== Kidney proteome of ad libitum-fed adult male C57BL/6 mice (1 to 265 of 3716) ==

Whole kidneys were taken from 14-week-old male C57BL/6 mice that had free access to food. The mice also received daily intraperitoneal vehicle injections (ethanol in saline) for eight days before nephrectomy. They are the fed reference group in a study of caloric restriction and 20-HETE as preconditioning for the kidney.

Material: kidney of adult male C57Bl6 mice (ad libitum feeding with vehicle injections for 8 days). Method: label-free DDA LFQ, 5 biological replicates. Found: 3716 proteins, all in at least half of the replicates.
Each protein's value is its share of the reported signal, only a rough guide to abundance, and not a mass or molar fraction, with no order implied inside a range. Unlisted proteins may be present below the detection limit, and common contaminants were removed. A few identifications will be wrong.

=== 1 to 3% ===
  Actg1 – Actin, cytoplasmic 2 [P63260]
  Alb – Albumin [P07724]
  Hba – Hemoglobin subunit alpha [P01942]
  Hbb-b1 – Hemoglobin subunit beta-1 [P02088]

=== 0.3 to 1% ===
  Acadm – Medium-chain specific acyl-CoA dehydrogenase, mitochondrial [P45952]
  Acat1 – Acetyl-CoA acetyltransferase, mitochondrial [Q8QZT1]
  Aco2 – Aconitate hydratase, mitochondrial [Q99KI0]
  Acox1 – Peroxisomal acyl-coenzyme A oxidase 1 [Q9R0H0]
  Acsm2 – Acyl-coenzyme A synthetase ACSM2, mitochondrial [Q8K0L3]
  Actn4 – Alpha-actinin-4 [P57780]
  Acy3 – N-acyl-aromatic-L-amino acid amidohydrolase (carboxylate-forming) [Q91XE4]
  Akr1a1 – Aldo-keto reductase family 1 member A1 [Q9JII6]
  Aldh1l1 – Cytosolic 10-formyltetrahydrofolate dehydrogenase [Q8R0Y6]
  Aldh4a1 – Delta-1-pyrroline-5-carboxylate dehydrogenase, mitochondrial [Q8CHT0]
  Aldh6a1 – Methylmalonate-semialdehyde/malonate-semialdehyde dehydrogenase [acylating], mitochondrial [Q9EQ20]
  Aldoa – Fructose-bisphosphate aldolase A [P05064]
  Aldob – Fructose-bisphosphate aldolase B [Q91Y97]
  Ass1 – Argininosuccinate synthase [P16460]
  Atp1a1 – Sodium/potassium-transporting ATPase subunit alpha-1 [Q8VDN2]
  Atp5f1a – ATP synthase F(1) complex subunit alpha, mitochondrial [Q03265]
  Atp5f1b – ATP synthase F(1) complex catalytic subunit beta, mitochondrial [P56480]
  Cat – Catalase [P24270]
  Cltc – Clathrin heavy chain 1 [Q68FD5]
  Eef1a1 – Elongation factor 1-alpha 1 [P10126]
  Ehhadh – Peroxisomal bifunctional enzyme [Q9DBM2]
  Eno1 – Alpha-enolase [P17182]
  Etfa – Electron transfer flavoprotein subunit alpha, mitochondrial [Q99LC5]
  Fbp1 – Fructose-1,6-bisphosphatase 1 [Q9QXD6]
  Gapdh – Glyceraldehyde-3-phosphate dehydrogenase [P16858]
  Glud1 – Glutamate dehydrogenase 1, mitochondrial [P26443]
  Got2 – Aspartate aminotransferase, mitochondrial [P05202]
  Gstm1 – Glutathione S-transferase Mu 1 [P10649]
  Hsp90ab1 – Heat shock protein HSP 90-beta [P11499]
  Hspa8 – Heat shock cognate 71 kDa protein [P63017]
  Hspa9 – Stress-70 protein, mitochondrial [P38647]
  Hspd1 – 60 kDa heat shock protein, mitochondrial [P63038]
  Idh1 – Isocitrate dehydrogenase [NADP] cytoplasmic [O88844]
  Idh2 – Isocitrate dehydrogenase [NADP], mitochondrial [P54071]
  Keg1 – Glycine N-acyltransferase-like protein Keg1 [Q9DCY0]
  Ldhb – L-lactate dehydrogenase B chain [P16125]
  Ldhd – Probable D-lactate dehydrogenase, mitochondrial [Q7TNG8]
  Lrp2 – Low-density lipoprotein receptor-related protein 2 [A2ARV4]
  Mdh1 – Malate dehydrogenase, cytoplasmic [P14152]
  Mdh2 – Malate dehydrogenase, mitochondrial [P08249]
  Myh9 – Myosin-9 [Q8VDD5]
  Ogdh – 2-oxoglutarate dehydrogenase complex component E1 [Q60597]
  Oxct1 – Succinyl-CoA:3-ketoacid coenzyme A transferase 1, mitochondrial [Q9D0K2]
  Pc – Pyruvate carboxylase, mitochondrial [Q05920]
  Pdzk1 – Na(+)/H(+) exchange regulatory cofactor NHE-RF3 [Q9JIL4]
  Pgk1 – Phosphoglycerate kinase 1 [P09411]
  Prdx1 – Peroxiredoxin-1 [P35700]
  Prdx5 – Peroxiredoxin-5, mitochondrial [P99029]
  Sdha – Succinate dehydrogenase [ubiquinone] flavoprotein subunit, mitochondrial [Q8K2B3]
  Slc25a5 – ADP/ATP translocase 2 [P51881]
  Sord – Sorbitol dehydrogenase [Q64442]
  Sptan1 – Spectrin alpha chain, non-erythrocytic 1 [P16546]
  Sptbn1 – Spectrin beta chain, non-erythrocytic 1 [Q62261]
  Tf – Serotransferrin [Q921I1]
  Tpi1 – Triosephosphate isomerase [P17751]
  Tuba1c/Tuba8 – Tubulin alpha-1C chain [P68373]
  Tubb4b – Tubulin beta-4B chain [P68372]
  Uqcrc1 – Cytochrome b-c1 complex subunit 1, mitochondrial [Q9CZ13]
  Uqcrc2 – Cytochrome b-c1 complex subunit 2, mitochondrial [Q9DB77]
  Ywhaz – 14-3-3 protein zeta/delta [P63101]

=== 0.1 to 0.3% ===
  Aass – Alpha-aminoadipic semialdehyde synthase, mitochondrial [Q99K67]
  Abat – 4-aminobutyrate aminotransferase, mitochondrial [P61922]
  Acaa2 – 3-ketoacyl-CoA thiolase, mitochondrial [Q8BWT1]
  Acadl – Long-chain specific acyl-CoA dehydrogenase, mitochondrial [P51174]
  Acads – Short-chain specific acyl-CoA dehydrogenase, mitochondrial [Q07417]
  Acadvl – Very long-chain specific acyl-CoA dehydrogenase, mitochondrial [P50544]
  Aco1 – Cytoplasmic aconitate hydratase [P28271]
  Acsm1 – Acyl-coenzyme A synthetase ACSM1, mitochondrial [Q91VA0]
  Acsm3 – Acyl-coenzyme A synthetase ACSM3, mitochondrial [Q3UNX5]
  Acss1 – Acetyl-coenzyme A synthetase 2-like, mitochondrial [Q99NB1]
  Actc1 – Actin, alpha cardiac muscle 1 [P68033]
  Adh1 – Alcohol dehydrogenase 1 [P00329]
  Ahcy – Adenosylhomocysteinase [P50247]
  Aifm1 – Apoptosis-inducing factor 1, mitochondrial [Q9Z0X1]
  Akr1c21 – Aldo-keto reductase family 1 member C21 [Q91WR5]
  Akr7a2 – Aflatoxin B1 aldehyde reductase member 2 [Q8CG76]
  Aldh2 – Aldehyde dehydrogenase, mitochondrial [P47738]
  Aldh7a1 – Alpha-aminoadipic semialdehyde dehydrogenase [Q9DBF1]
  Aldh8a1 – 2-aminomuconic semialdehyde dehydrogenase [Q8BH00]
  Aldh9a1 – 4-trimethylaminobutyraldehyde dehydrogenase [Q9JLJ2]
  Amacr – Alpha-methylacyl-CoA racemase [O09174]
  Apoa1 – Apolipoprotein A-I [Q00623]
  Atp1b1 – Sodium/potassium-transporting ATPase subunit beta-1 [P14094]
  Atp5f1c – ATP synthase F(1) complex subunit gamma, mitochondrial [Q91VR2]
  Atp5f1d – ATP synthase F(1) complex subunit delta, mitochondrial [Q9D3D9]
  Atp5pb – ATP synthase peripheral stalk subunit b, mitochondrial [Q9CQQ7]
  Atp5pd – ATP synthase peripheral stalk subunit d, mitochondrial [Q9DCX2]
  Atp5po – ATP synthase peripheral stalk subunit OSCP, mitochondrial [Q9DB20]
  Atp6v1a – V-type proton ATPase catalytic subunit A [P50516]
  Atp6v1b2 – V-type proton ATPase subunit B, brain isoform [P62814]
  Bpnt1 – 3'(2'),5'-bisphosphate nucleotidase 1 [Q9Z0S1]
  Ca2 – Carbonic anhydrase 2 [P00920]
  Calb1 – Calbindin [P12658]
  Calm3/Calm2/Calm1/… – Calmodulin-3 [P0DP28]
  Calr – Calreticulin [P14211]
  Ces1d – Carboxylesterase 1D [Q8VCT4]
  Ces1f – Carboxylesterase 1F [Q91WU0]
  Chdh – Choline dehydrogenase, mitochondrial [Q8BJ64]
  Cndp2 – Cytosolic non-specific dipeptidase [Q9D1A2]
  Cox4i1 – Cytochrome c oxidase subunit 4 isoform 1, mitochondrial [P19783]
  Cox5a – Cytochrome c oxidase subunit 5A, mitochondrial [P12787]
  Cox6a1 – Cytochrome c oxidase subunit 6A1, mitochondrial [P43024]
  Cpt2 – Carnitine O-palmitoyltransferase 2, mitochondrial [P52825]
  Crot – Peroxisomal carnitine O-octanoyltransferase [Q9DC50]
  Cryl1 – Lambda-crystallin homolog [Q99KP3]
  Cryz – Quinone oxidoreductase [P47199]
  Cryzl2 – Quinone oxidoreductase-like protein 2 [Q3UNZ8]
  Cs – Citrate synthase, mitochondrial [Q9CZU6]
  Cubn – Cubilin [Q9JLB4]
  Cyb5a – Cytochrome b5 [P56395]
  Cyc1 – Cytochrome c1, heme protein, mitochondrial [Q9D0M3]
  Cycs – Cytochrome c, somatic [P62897]
  Cyp4b1 – Cytochrome P450 4B1 [Q64462]
  Dbi – Acyl-CoA-binding protein [P31786]
  Decr1 – 2,4-dienoyl-CoA reductase [(3E)-enoyl-CoA-producing], mitochondrial [Q9CQ62]
  Dld – Dihydrolipoyl dehydrogenase, mitochondrial [O08749]
  Dlst – Dihydrolipoyllysine-residue succinyltransferase component of 2-oxoglutarate dehydrogenase complex, mitochondrial [Q9D2G2]
  Dync1h1 – Cytoplasmic dynein 1 heavy chain 1 [Q9JHU4]
  Echs1 – Enoyl-CoA hydratase, mitochondrial [Q8BH95]
  Eef2 – Elongation factor 2 [P58252]
  Ephx2 – Bifunctional epoxide hydrolase 2 [P34914]
  Esd – S-formylglutathione hydrolase [Q9R0P3]
  Etfb – Electron transfer flavoprotein subunit beta [Q9DCW4]
  Etfdh – Electron transfer flavoprotein-ubiquinone oxidoreductase, mitochondrial [Q921G7]
  Ethe1 – Persulfide dioxygenase ETHE1, mitochondrial [Q9DCM0]
  Ezr – Ezrin [P26040]
  Fah – Fumarylacetoacetase [P35505]
  Fh – Fumarate hydratase, mitochondrial [P97807]
  Flna – Filamin-A [Q8BTM8]
  Flnb – Filamin-B [Q80X90]
  Gatd3 – Glutamine amidotransferase-like class 1 domain-containing protein 3, mitochondrial [Q9D172]
  Gatm – Glycine amidinotransferase, mitochondrial [Q9D964]
  Gdi2 – Rab GDP dissociation inhibitor beta [Q61598]
  Ggt1 – Glutathione hydrolase 1 proenzyme [Q60928]
  Gk – Glycerol kinase [Q64516]
  Glyat – Glycine N-acyltransferase [Q91XE0]
  Gpd1 – Glycerol-3-phosphate dehydrogenase [NAD(+)], cytoplasmic [P13707]
  Gpi – Glucose-6-phosphate isomerase [P06745]
  Grhpr – Glyoxylate reductase/hydroxypyruvate reductase [Q91Z53]
  Gsta2 – Glutathione S-transferase A2 [P10648]
  Gstp1/Gstp2 – Glutathione S-transferase P 1 [P19157]
  H2ac20/Hist2h2aa1 – Histone H2A type 2-C [Q64523]
  H2bc4/H2bc9/H2bc18/… – Histone H2B type 1-C/E/G [Q6ZWY9]
  Hadh – Hydroxyacyl-coenzyme A dehydrogenase, mitochondrial [Q61425]
  Hadha – Trifunctional enzyme subunit alpha, mitochondrial [Q8BMS1]
  Hadhb – Trifunctional enzyme subunit beta, mitochondrial [Q99JY0]
  Hgd – Homogentisate 1,2-dioxygenase [O09173]
  Hnrnpa2b1 – Heterogeneous nuclear ribonucleoproteins A2/B1 [O88569]
  Hnrnpa3 – Heterogeneous nuclear ribonucleoprotein A3 [Q8BG05]
  Hsd17b4 – Peroxisomal multifunctional enzyme type 2 [P51660]
  Hsp90aa1 – Heat shock protein HSP 90-alpha [P07901]
  Hsp90b1 – Endoplasmin [P08113]
  Hspa5 – Endoplasmic reticulum chaperone BiP [P20029]
  Hspg2 – Basement membrane-specific heparan sulfate proteoglycan core protein [Q05793]
  Idh3a – Isocitrate dehydrogenase [NAD] subunit alpha, mitochondrial [Q9D6R2]
  Immt – MICOS complex subunit Mic60 [Q8CAQ8]
  Inmt – Indolethylamine N-methyltransferase [P40936]
  Ivd – Isovaleryl-CoA dehydrogenase, mitochondrial [Q9JHI5]
  Lactb2 – Endoribonuclease LACTB2 [Q99KR3]
  Lap3 – Cytosol aminopeptidase [Q9CPY7]
  Ldha – L-lactate dehydrogenase A chain [P06151]
  Lrpprc – Leucine-rich PPR motif-containing protein, mitochondrial [Q6PB66]
  Mccc1 – Methylcrotonoyl-CoA carboxylase subunit alpha, mitochondrial [Q99MR8]
  Me1 – NADP-dependent malic enzyme [P06801]
  Mep1a – Meprin A subunit alpha [P28825]
  Msn – Moesin [P26041]
  Mtco2 – Cytochrome c oxidase subunit 2 [P00405]
  Mthfd1 – C-1-tetrahydrofolate synthase, cytoplasmic [Q922D8]
  Ndrg1 – Protein NDRG1 [Q62433]
  Ndufa10 – NADH dehydrogenase [ubiquinone] 1 alpha subcomplex subunit 10, mitochondrial [Q99LC3]
  Ndufa8 – NADH dehydrogenase [ubiquinone] 1 alpha subcomplex subunit 8 [Q9DCJ5]
  Ndufs1 – NADH-ubiquinone oxidoreductase 75 kDa subunit, mitochondrial [Q91VD9]
  Ndufs3 – NADH dehydrogenase [ubiquinone] iron-sulfur protein 3, mitochondrial [Q9DCT2]
  Ndufv1 – NADH dehydrogenase [ubiquinone] flavoprotein 1, mitochondrial [Q91YT0]
  Nherf1 – Na(+)/H(+) exchange regulatory cofactor NHE-RF1 [P70441]
  Nme2 – Nucleoside diphosphate kinase B [Q01768]
  Nnt – NAD(P) transhydrogenase, mitochondrial [Q61941]
  Nudt19 – Acyl-coenzyme A diphosphatase NUDT19 [P11930]
  P4hb – Protein disulfide-isomerase [P09103]
  Pah – Phenylalanine-4-hydroxylase [P16331]
  Pcca – Propionyl-CoA carboxylase alpha chain, mitochondrial [Q91ZA3]
  Pccb – Propionyl-CoA carboxylase beta chain, mitochondrial [Q99MN9]
  Pck1 – Phosphoenolpyruvate carboxykinase, cytosolic [GTP] [Q9Z2V4]
  Pdha1 – Pyruvate dehydrogenase E1 component subunit alpha, somatic form, mitochondrial [P35486]
  Pdhb – Pyruvate dehydrogenase E1 component subunit beta, mitochondrial [Q9D051]
  Pdia3 – Protein disulfide-isomerase A3 [P27773]
  Pebp1 – Phosphatidylethanolamine-binding protein 1 [P70296]
  Pecr – Peroxisomal trans-2-enoyl-CoA reductase [Q99MZ7]
  Pgam1 – Phosphoglycerate mutase 1 [Q9DBJ1]
  Phb2 – Prohibitin-2 [O35129]
  Pipox – Peroxisomal sarcosine oxidase [Q9D826]
  Pkm – Pyruvate kinase PKM [P52480]
  Ppia – Peptidyl-prolyl cis-trans isomerase A [P17742]
  Prdx2 – Peroxiredoxin-2 [Q61171]
  Prdx3 – Thioredoxin-dependent peroxide reductase, mitochondrial [P20108]
  Pter – N-acetyltaurine hydrolase [Q60866]
  Pzp – Pregnancy zone protein [Q61838]
  Q91V76 – Ester hydrolase C11orf54 homolog
  Rdx – Radixin [P26043]
  Rida – 2-iminobutanoate/2-iminopropanoate deaminase [P52760]
  S100g – Protein S100-G [P97816]
  Sardh – Sarcosine dehydrogenase, mitochondrial [Q99LB7]
  Scp2 – Sterol carrier protein 2 [P32020]
  Sdhb – Succinate dehydrogenase [ubiquinone] iron-sulfur subunit, mitochondrial [Q9CQA3]
  Selenbp1 – Methanethiol oxidase [P17563]
  Serpina1d – Alpha-1-antitrypsin 1-4 [Q00897]
  Shmt2 – Serine hydroxymethyltransferase, mitochondrial [Q9CZN7]
  Slc25a3 – Solute carrier family 25 member 3 [Q8VEM8]
  Slc27a2 – Long-chain fatty acid transport protein 2 [O35488]
  Sod1 – Superoxide dismutase [Cu-Zn] [P08228]
  Sod2 – Superoxide dismutase [Mn], mitochondrial [P09671]
  Sucla2 – Succinate--CoA ligase [ADP-forming] subunit beta, mitochondrial [Q9Z2I9]
  Suclg1 – Succinate--CoA ligase [ADP/GDP-forming] subunit alpha, mitochondrial [Q9WUM5]
  Suclg2 – Succinate--CoA ligase [GDP-forming] subunit beta, mitochondrial [Q9Z2I8]
  Sult1d1 – Sulfotransferase 1 family member D1 [Q3UZZ6]
  Tkfc – Triokinase/FMN cyclase [Q8VC30]
  Tkt – Transketolase [P40142]
  Tln1 – Talin-1 [P26039]
  Tpm3 – Tropomyosin alpha-3 chain [P21107]
  Trap1 – Heat shock protein 75 kDa, mitochondrial [Q9CQN1]
  Tufm – Elongation factor Tu, mitochondrial [Q8BFR5]
  Uqcrb – Cytochrome b-c1 complex subunit 7 [Q9D855]
  Uqcrfs1 – Cytochrome b-c1 complex subunit Rieske, mitochondrial [Q9CR68]
  Uqcrh – Cytochrome b-c1 complex subunit 6, mitochondrial [P99028]
  Vcl – Vinculin [Q64727]
  Vcp – Transitional endoplasmic reticulum ATPase [Q01853]
  Vdac1 – Non-selective voltage-gated ion channel VDAC1 [Q60932]
  Vil1 – Villin-1 [Q62468]
  Vwa8 – von Willebrand factor A domain-containing protein 8 [Q8CC88]
  Xylb – Xylulose kinase [Q3TNA1]
  Ywhae – 14-3-3 protein epsilon [P62259]

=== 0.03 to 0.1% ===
  Aadat – Kynurenine/alpha-aminoadipate aminotransferase, mitochondrial [Q9WVM8]
  Abhd14b – Putative protein-lysine deacylase ABHD14B [Q8VCR7]
  Adh5 – Alcohol dehydrogenase class-3 [P28474]
  Anxa5 – Annexin A5 [P48036]
  Arhgdia – Rho GDP-dissociation inhibitor 1 [Q99PT1]
  Asl – Argininosuccinate lyase [Q91YI0]
  Atp5pf – ATP synthase peripheral stalk subunit F6, mitochondrial [P97450]
  C3 – Complement C3 [P01027]
  Cfl1 – Cofilin-1 [P18760]
  Cox6b1 – Cytochrome c oxidase subunit 6B1 [P56391]
  Dab2 – Disabled homolog 2 [P98078]
  Dbt – Lipoamide acyltransferase component of branched-chain alpha-keto acid dehydrogenase complex, mitochondrial [P53395]
  Dhrs4 – Dehydrogenase/reductase SDR family member 4 [Q99LB2]
  Gcdh – Glutaryl-CoA dehydrogenase, mitochondrial [Q60759]
  Got1 – Aspartate aminotransferase, cytoplasmic [P05201]
  Gpx3 – Glutathione peroxidase 3 [P46412]
  Gstz1 – Maleylacetoacetate isomerase [Q9WVL0]
  Hibadh – 3-hydroxyisobutyrate dehydrogenase, mitochondrial [Q99L13]
  Hsd17b10 – 3-hydroxyacyl-CoA dehydrogenase type-2 [O08756]
  Khk – Ketohexokinase [P97328]
  Mif – Macrophage migration inhibitory factor [P34884]
  Msra – Mitochondrial peptide methionine sulfoxide reductase [Q9D6Y7]
  Myl6 – Myosin light polypeptide 6 [Q60605]
  Ndufa4 – Cytochrome c oxidase subunit NDUFA4 [Q62425]
  Park7 – Parkinson disease protein 7 homolog [Q99LX0]
  Pbld1 – Phenazine biosynthesis-like domain-containing protein 1 [Q9DCG6]
  Phb1 – Prohibitin 1 [P67778]
  Prdx6 – Peroxiredoxin-6 [O08709]
  Tagln2 – Transgelin-2 [Q9WVA4]
  Tpm4 – Tropomyosin alpha-4 chain [Q6IRU2]

Proximal tubule metabolism dominates the list. It includes gluconeogenic and fructose-handling enzymes (Aldob, Fbp1, Pc), the urea-cycle enzyme Ass1, peroxisomal β-oxidation enzymes (Ehhadh, Acox1) with catalase (Cat), and the endocytic receptor megalin (Lrp2). Albumin and haemoglobin rank high because kidney tissue holds blood and filtered plasma protein.